# LOC107905500 Uncharacterized protein isoform X2, Gossypium hirsutum

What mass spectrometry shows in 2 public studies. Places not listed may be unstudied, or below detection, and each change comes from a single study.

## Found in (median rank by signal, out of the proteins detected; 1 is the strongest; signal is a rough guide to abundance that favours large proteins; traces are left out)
mature pollen: rank 660 of 4400 (1 study)
pollen: rank 410 of 810 (1 study)
pollen, binucleate microspore stage: rank 1200 of 4500 (1 study)